## Asn-Asp

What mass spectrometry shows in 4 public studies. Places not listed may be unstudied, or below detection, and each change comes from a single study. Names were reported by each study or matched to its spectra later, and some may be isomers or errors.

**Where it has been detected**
- jejunum lumen (Homo sapiens) [1 study]
- intestinal lumen (Homo sapiens) [1 study]
- stool (Homo sapiens) [1 study]
- feces (Homo sapiens) [1 study]
- cecal contents (Mus musculus) [1 study]
- cecal contents (Mus musculus with Eggerthella lenta) [1 study]
- large intestine contents (Mus musculus with Eggerthella lenta) [1 study]
- small intestine contents (Mus musculus) [1 study]
- small intestine contents (Mus musculus with Eggerthella lenta) [1 study]